Tb927.11.2750 – Present in the outer mitochondrial membrane proteome 12, Trypanosoma brucei

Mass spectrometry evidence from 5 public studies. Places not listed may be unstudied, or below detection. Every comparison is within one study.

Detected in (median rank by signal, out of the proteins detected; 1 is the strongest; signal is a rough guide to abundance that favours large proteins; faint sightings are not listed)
- bloodstream form: rank 240 of 3900 (1 study)
- cultured cells: rank 1200 of 3700 (4 studies, 810 to 2100)

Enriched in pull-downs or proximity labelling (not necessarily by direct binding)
- streptavidin pull-downs from Trypanosoma brucei bloodstream forms; CARP3-BirA* proximity labelling vs control: 22-fold (n=3)